**Sus scrofa very low density lipoprotein receptor (VLDLR), mRNA. (VLDLR) in Sus scrofa [A0A287BA27]**

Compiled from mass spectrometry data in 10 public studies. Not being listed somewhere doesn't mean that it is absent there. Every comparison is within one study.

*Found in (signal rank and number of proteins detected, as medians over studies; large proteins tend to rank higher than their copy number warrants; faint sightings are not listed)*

- anterior pituitary cells  #810 of 6400 (1 study)
- left atrium  #1200 of 5200 (1 study)
- left ventricle  #1300 of 5000 (1 study)
- right atrium  #1400 of 5200 (1 study)
- right ventricle  #1400 of 5000 (1 study)
- fermented sausage (Sus scrofa with Lactococcus lactis)  #1200 of 1900 (1 study)
- heart left ventricle  #1900 of 3500 (1 study)
- granulosa cells  #2400 of 4300 (1 study)
- pancreas  #3200 of 6900 (1 study)
- pituitary gland  #3200 of 6400 (1 study)
- pancreatic ductal organoids  #5000 of 8300 (1 study)

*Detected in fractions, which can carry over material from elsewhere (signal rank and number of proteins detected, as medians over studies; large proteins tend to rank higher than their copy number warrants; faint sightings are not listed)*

- seminal plasma, extracellular vesicles  #360 of 1200 (1 study)

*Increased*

- 6 months vs 0 months old, large-body Lijiang pigs — longissimus dorsi muscle of large-body Lijiang pigs — 1.6-fold (n=3)